Title: PC 20:4_16:1

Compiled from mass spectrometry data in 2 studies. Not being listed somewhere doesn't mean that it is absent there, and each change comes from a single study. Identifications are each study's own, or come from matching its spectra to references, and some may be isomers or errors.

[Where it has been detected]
- U2OS cells (Homo sapiens) | 1 study
- liver (Macaca fascicularis) | 1 study
- blood serum (Macaca fascicularis) | 1 study
- hepatic portal vein serum (Macaca fascicularis) | 1 study